Protein composition of integrin adhesion complexes from human keratinocytes expressing wild-type and R125P mutant keratin 14 (1 to 362 of 1451)

Integrin adhesion complexes were isolated from isogenic human keratinocyte lines carrying different ratios of wild-type and R125P mutant keratin 14, then profiled by label-free mass spectrometry. The R125P mutation lies in the keratin 14 rod domain and causes the severe form of epidermolysis bullosa simplex, a skin-blistering disease, by disrupting the keratin filament network. The complexes were stabilised by chemical crosslinking, and cell bodies were then washed away so that material attached to the dish remained. The values combine all of these lines.

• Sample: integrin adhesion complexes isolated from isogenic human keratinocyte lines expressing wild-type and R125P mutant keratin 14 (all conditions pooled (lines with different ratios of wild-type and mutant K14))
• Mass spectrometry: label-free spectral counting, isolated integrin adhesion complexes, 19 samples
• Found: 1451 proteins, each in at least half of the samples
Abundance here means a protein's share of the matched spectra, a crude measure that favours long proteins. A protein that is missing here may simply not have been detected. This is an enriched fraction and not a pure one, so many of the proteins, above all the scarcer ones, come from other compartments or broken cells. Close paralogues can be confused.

Gene	Share (ppm)	Usual location
PLEC	46000	cytoplasm and cytoskeleton
AHNAK	41000	nucleus
KRT19	39000	
KRT6A	33000	
LAMB3	24000	secreted and extracellular space
LAMA3	23000	secreted and extracellular space
LAMC2	22000	secreted and extracellular space
MYH9	20000	cytoplasm and cytoskeleton
DSP	20000	cell junction and desmosome
KRT5	19000	cytoplasm
ACTB	17000	cytoplasm and cytoskeleton
FLNB	16000	cytoplasm and cell cortex
KRT14	15000	cytoplasm and nucleus
KRT7	12000	cytoplasm
KRT17	12000	cytoplasm
FLNA	11000	cytoplasm and cell cortex
PRKDC	9200	nucleus and nucleolus
SPTAN1	9100	cytoplasm and cytoskeleton
TGFBI	8600	secreted and extracellular space
SPTBN1	8500	cytoplasm and cytoskeleton
ACTN4	8300	nucleus and cytoplasm
ITGB4	7500	cell membrane and cell junction
IQGAP1	6700	cell membrane and nucleus
CLTC	6500	cytoplasmic vesicle membrane and membrane
KRT18	6400	nucleus and cytoplasm
LMNA	6200	nucleus and nucleoplasm
ANXA2	6000	secreted and extracellular space
KRT16	5900	
SERPINE1	5700	secreted
KRT8	5000	cytoplasm and nucleus
TLN1	4700	cell projection and ruffle membrane
DYNC1H1	4400	cytoplasm and cytoskeleton
HSPA8	4300	cytoplasm and melanosome
ACTN1	4300	cytoplasm and cytoskeleton
TUBB	4200	cytoplasm and cytoskeleton
FLNC	4100	cytoplasm and membrane
EEF2	4000	cytoplasm and nucleus
PPL	4000	cell junction and desmosome
HNRNPM	3800	nucleus and nucleolus
MYH10	3800	cell projection and lamellipodium
MSN	3800	cell membrane and cytoplasm
PRPF8	3700	nucleus
HSPA1A	3600	cytoplasm and nucleus
TUBA1B	3500	cytoplasm and cytoskeleton
ITGA6	3500	cell membrane
JUP	3400	cell junction and adherens junction
PKM	3300	cytoplasm and nucleus
FASN	3200	cytoplasm and melanosome
TRIM29	3100	cytoplasm and lysosome
LMNB2	3100	nucleus
HSPG2	3000	secreted and extracellular space
GAPDH	2900	cytoplasm and cytosol
KRT13	2800	
HSP90AB1	2800	cytoplasm and melanosome
AHNAK2	2800	nucleus
ENO1	2800	cytoplasm and cell membrane
LMNB1	2800	nucleus
FN1	2600	secreted and extracellular space
KRT9	2600	
DST	2500	cytoplasm and cytoskeleton
COL17A1	2400	cell junction and hemidesmosome
LAMA5	2300	secreted and extracellular space
TPR	2300	nucleus and nuclear pore complex
KRT10	2300	secreted and extracellular space
EVPL	2300	cell junction and desmosome
MACF1	2200	cytoplasm and cytoskeleton
VIM	2100	cytoplasm and cytoskeleton
NUMA1	2100	nucleus and nucleoplasm
CAD	2100	cytoplasm and nucleus
PLS3	2100	cytoplasm
TNC	2000	secreted and extracellular space
EFTUD2	2000	nucleus
ANXA1	2000	nucleus and cytoplasm
FAM83H	2000	cytoplasm and cytoskeleton
MATR3	2000	nucleus
SNRNP200	1900	nucleus
RANBP2	1900	nucleus and nuclear pore complex
EEF1A1	1900	cytoplasm and nucleus
PKP1	1900	cell junction and desmosome
TNKS1BP1	1800	nucleus and cytoplasm
DSG2	1800	cell membrane and cell junction
PRDX1	1800	cytoplasm and melanosome
LAMB1	1800	secreted and extracellular space
MYH14	1700	
SERPINB2	1700	cytoplasm and secreted
PKP3	1700	nucleus and cell junction
EPPK1	1700	cytoplasm and cytoskeleton
SEPTIN9	1700	cytoplasm and cytoskeleton
SERPINB5	1700	secreted and extracellular space
MYO1B	1700	
ALDOA	1600	cytoplasm and myofibril
LDHA	1600	cytoplasm
EZR	1600	apical cell membrane and cell projection
EIF4A3	1600	nucleus and cytoplasm
ACTR3	1600	cytoplasm and cytoskeleton
GTF2I	1600	cytoplasm and nucleus
HNRNPC	1600	nucleus
HSP90AA1	1600	nucleus and cytoplasm
THBS1	1500	secreted and cell surface
SF3B3	1500	nucleus
ITPR3	1500	endoplasmic reticulum and cytoplasmic vesicle
NID1	1500	secreted and extracellular space
XPO1	1500	cytoplasm and nucleus
TPM4	1500	cytoplasm and cytoskeleton
CRYBG1	1500	
KRT2	1500	cytoplasm
YWHAE	1400	nucleus and cytoplasm
KPNB1	1400	cytoplasm and nucleus
ILF3	1400	nucleus and nucleolus
DHX9	1400	nucleus and nucleoplasm
SMC3	1400	nucleus and chromosome
YWHAZ	1400	cytoplasm and melanosome
NCL	1400	nucleus and nucleolus
LIMA1	1400	cytoplasm and cell junction
EEF1G	1400	
LAMC1	1400	secreted and extracellular space
EIF4A1	1400	cytoplasm and perinuclear region
SFN	1300	cytoplasm and nucleus
HNRNPK	1300	cytoplasm and nucleus
MYOF	1300	cell membrane and nucleus
AGRN	1300	secreted and extracellular space
KRT15	1300	
PPIA	1300	cytoplasm and secreted
PRPF19	1300	nucleus and nucleoplasm
IMPDH2	1300	cytoplasm and nucleus
HNRNPH1	1200	nucleus and nucleoplasm
DHX15	1200	nucleus and nucleolus
POLR2B	1200	nucleus
RAD50	1200	nucleus and chromosome
RARS1	1200	cytoplasm and cytosol
DDX3X	1200	cell membrane and nucleus
NPM1	1200	nucleus and nucleolus
HSPA5	1200	endoplasmic reticulum and melanosome
SMC1A	1200	nucleus and chromosome
TIMP3	1100	secreted and extracellular space
DDX21	1100	nucleus and nucleolus
SF3B1	1100	nucleus
ARPC2	1100	cytoplasm and cytoskeleton
TKT	1100	
CNOT1	1100	cytoplasm and p-body
SEPTIN7	1100	cytoplasm and chromosome
NAT10	1100	nucleus and nucleolus
MPRIP	1100	cytoplasm and cytoskeleton
UPF1	1100	cytoplasm and p-body
ACTR2	1100	cytoplasm and cytoskeleton
S100A10	1100	
DSG3	1100	cell membrane and cell junction
UBA1	1100	cytoplasm and mitochondrion
EPRS1	1000	cytoplasm and cytosol
PPFIBP1	1000	cytoplasm and cell cortex
XRCC6	1000	nucleus and chromosome
RPL10A	1000	cytoplasm
AHCY	1000	cytoplasm and melanosome
NONO	1000	nucleus and nucleolus
CTNNA1	1000	cytoplasm and cytoskeleton
XRCC5	1000	nucleus and nucleolus
MYO1C	1000	cytoplasm and nucleus
YWHAQ	1000	cytoplasm
CTTN	1000	cytoplasm and cytoskeleton
PDCD6IP	1000	cytoplasm and cytosol
HNRNPU	1000	nucleus and chromosome
CAPN1	1000	cytoplasm and cell membrane
CCN1	1000	secreted
NUP205	990	nucleus and nuclear pore complex
SEPTIN2	990	cytoplasm and cytoskeleton
IPO7	980	cytoplasm and nucleus
HEATR1	970	nucleus and nucleolus
HNRNPL	970	nucleus and nucleoplasm
DDX39B	970	nucleus and cytoplasm
HNRNPA1	950	nucleus and cytoplasm
NOP56	950	nucleus and nucleolus
HSPB1	950	cytoplasm and nucleus
PSMD2	950	
EDC4	950	cytoplasm and p-body
DDX5	950	nucleus and nucleolus
PDCD11	930	nucleus and nucleolus
RAN	930	nucleus and cytoplasm
ILF2	920	nucleus and nucleolus
CSE1L	920	cytoplasm and nucleus
CLIC1	910	nucleus and cytoplasm
PDLIM1	890	cytoplasm and cytoskeleton
INA	880	
ZNF185	880	cytoplasm and cytoskeleton
KARS1	880	cytoplasm and cytosol
EEA1	870	cytoplasm and early endosome membrane
VCL	860	cell membrane and cell junction
LAD1	850	secreted and extracellular space
MYO18A	850	Golgi and cytoplasm
CAVIN1	840	membrane and caveola
TMPO	840	nucleus and chromosome
FSCN1	830	cytoplasm and cytosol
CORO1C	820	cell membrane and cell projection
CAP1	810	cell membrane
HDLBP	810	cytoplasm and nucleus
PABPC1	800	cytoplasm and stress granule
CSNK1A1	800	cytoplasm and cytoskeleton
TNS4	800	cell junction and focal adhesion
PTBP1	800	nucleus
DARS1	790	cytoplasm and cytosol
CAPZB	790	cytoplasm and cytoskeleton
AP2A1	780	cell membrane and membrane
GCN1	780	cytoplasm
VCP	780	cytoplasm and cytosol
IARS1	780	cytoplasm and cytosol
ACTA2	770	cytoplasm and cytoskeleton
HSPH1	770	cytoplasm
TPI1	760	cytoplasm
TRIM28	760	nucleus
SFPQ	760	nucleus and cytoplasm
MISP	750	cell junction and focal adhesion
ILK	750	cell junction and focal adhesion
RECQL	740	nucleus
CDC5L	740	nucleus and cytoplasm
RPS27A	730	cytoplasm and nucleus
MVP	730	cytoplasm and nucleus
HTRA1	730	cell membrane and secreted
ACLY	730	cytoplasm and cytosol
MATN2	730	secreted
MYBBP1A	720	cytoplasm and nucleus
NUP98	720	nucleus and nuclear pore complex
GTPBP4	710	nucleus and nucleolus
TJP1	710	cell membrane and cell junction
NUP155	710	nucleus and nuclear pore complex
TJP2	700	cell junction and adherens junction
PPP1CA	700	cytoplasm and nucleus
CCDC80	700	secreted and extracellular space
DSC3	690	cell membrane and cell junction
WDR1	690	cytoplasm and cytoskeleton
DDB1	690	cytoplasm and nucleus
NOP58	690	nucleus and nucleolus
ARPC1B	680	cytoplasm and cytoskeleton
MAGOH	680	nucleus and cytoplasm
PCNA	680	nucleus
SLC3A2	670	apical cell membrane and cell membrane
MTA2	670	nucleus
RPLP0	660	nucleus and cytoplasm
HNRNPF	660	nucleus and nucleoplasm
RUVBL1	660	nucleus and nucleoplasm
PARP1	650	chromosome and nucleus
HNRNPA2B1	650	nucleus and nucleoplasm
MOV10	640	cytoplasm and p-body
RDX	640	cell membrane and cytoplasm
TPM3	640	cytoplasm and cytoskeleton
PRMT1	640	nucleus and nucleoplasm
RBM14	640	nucleus and nucleolus
PGK1	630	cytoplasm and cytosol
TCP1	630	cytoplasm and cytosol
DIAPH1	620	cell membrane and cell projection
GART	620	
RPS3	620	cytoplasm and nucleus
RUVBL2	620	nucleus and nucleoplasm
LDHB	620	cytoplasm and mitochondrion
MYL6	620	
EGFR	620	cell membrane and endoplasmic reticulum
PCBP1	610	nucleus and cytoplasm
CAV1	610	Golgi and cell membrane
EIF2S3	610	cytoplasm and cytosol
CCT2	610	cytoplasm
VPS35	600	cytoplasm and membrane
PKP2	600	nucleus and cell junction
RRBP1	600	endoplasmic reticulum
LARS1	600	cytoplasm
CCT3	590	cytoplasm
PRDX6	590	cytoplasm and lysosome
CHD4	590	nucleus and cytoplasm
ALDH16A1	590	
SUN1	590	nucleus
YWHAB	590	cytoplasm and melanosome
SEPTIN8	590	cytoplasm and cytoskeleton
SMARCA5	590	nucleus and chromosome
DKC1	590	nucleus and nucleolus
STRAP	590	cytoplasm and nucleus
TNPO1	580	cytoplasm and nucleus
CFL1	580	nucleus and cytoplasm
CTNND1	570	cell junction and adherens junction
AP2B1	570	cell membrane and membrane
SEMA3B	570	secreted and endoplasmic reticulum
CCT7	560	cytoplasm
SMC2	560	nucleus and cytoplasm
FBL	560	nucleus and nucleolus
SYNE2	560	nucleus and sarcoplasmic reticulum membrane
CCT8	560	cytoplasm and cytoskeleton
DYNLL1	560	cytoplasm and cytoskeleton
MYL12A	550	
RALY	550	nucleus
CCT6A	550	cytoplasm
SLC25A5	550	mitochondrion and membrane
TINAGL1	550	secreted
COPA	540	cytoplasm and Golgi
TFPI2	540	secreted
RSL1D1	540	nucleus and nucleolus
CAND1	540	cytoplasm and nucleus
DDX6	540	cytoplasm and p-body
RPS11	540	cytoplasm and nucleus
TAGLN2	530	
ACTR1A	530	cytoplasm and cytoskeleton
DDX17	530	nucleus and nucleolus
GOLGB1	530	Golgi
ADAR	530	cytoplasm and nucleus
TOP1	520	nucleus and nucleolus
POLR2A	520	nucleus and cytoplasm
RPL3	520	nucleus and nucleolus
CKAP5	510	cytoplasm and cytoskeleton
NUP107	510	nucleus and nuclear pore complex
CSDE1	510	cytoplasm and stress granule
PGAM1	510	
SPTBN2	510	cytoplasm and cytoskeleton
EIF3A	500	cytoplasm
PAICS	500	
UACA	500	nucleus and cytoplasm
KRT84	500	
HNRNPA3	490	nucleus
CCAR2	490	nucleus and cytoplasm
KRT6B	490	
RAI14	490	cytoplasm and cytoskeleton
NOP2	490	nucleus and nucleolus
CCT4	490	cytoplasm and melanosome
MARS1	490	cytoplasm and cytosol
PRKAR2A	470	cytoplasm and cell membrane
NUDT21	470	nucleus and cytoplasm
COPB1	470	cytoplasm and Golgi
RPS8	470	cytoplasm and membrane
HDAC2	470	nucleus and cytoplasm
ITGA3	470	cell membrane and cell projection
EIF4G1	470	cytoplasm and nucleus
DERA	470	cytoplasm and cytoplasmic granule
LUZP1	470	cytoplasm and cytoskeleton
ANGPTL4	460	secreted and extracellular space
AP2M1	460	cell membrane and membrane
PPP2R1A	460	cytoplasm and nucleus
VARS1	460	
UNC45A	460	cytoplasm and perinuclear region
EEF1D	460	nucleus
FABP5	460	cytoplasm and nucleus
PRDX2	460	cytoplasm
NUP214	460	nucleus and nuclear pore complex
NUP93	450	nucleus and nuclear pore complex
SUPT16H	450	nucleus and chromosome
LASP1	450	cytoplasm and cell cortex
TUBB4B	450	cytoplasm and cytoskeleton
H4C1	450	nucleus and chromosome
UTP4	440	nucleus and nucleolus
NPNT	440	secreted and extracellular space
QARS1	440	cytoplasm and cytosol
GSTP1	440	cytoplasm and mitochondrion
EIF3B	440	cytoplasm and stress granule
PLRG1	440	nucleus
CAPN2	440	cytoplasm and cell membrane
CPNE1	430	nucleus and cytoplasm
HNRNPR	430	nucleus and microsome
CAPZA1	430	cytoplasm and cytoskeleton
XRN2	430	nucleus and nucleolus
TARS1	430	cytoplasm
PPP1R13L	430	cytoplasm and nucleus
DNM1L	420	cytoplasm and cytosol
ANXA8	420	
UTP15	420	nucleus and nucleolus
RPL12	420	cytoplasm
RPS9	420	cytoplasm and nucleus
GFPT1	420	
RNH1	420	cytoplasm and nucleus
FERMT1	410	cytoplasm and cytoskeleton

Plectin, the laminin-332 chains (LAMA3, LAMB3, LAMC2) and integrin β4 with α6 rank high, the core of hemidesmosome-type adhesions that anchor basal keratinocytes to their matrix. Keratins 5, 14, 6A and 17, desmoplakin and the actin-linked adhesion proteins talin, filamins and α-actinins are also prominent. The simple-epithelial keratin 19 outranks keratins 5 and 14, and keratins 7, 8 and 18 are also abundant, so these cultured lines do not show a purely epidermal keratin profile. Cytosolic and nuclear proteins such as DNA-PK, lamins and splicing factors are also present, so the isolate is not purely adhesion machinery. Values are shares of total spectral counts, not absolute amounts.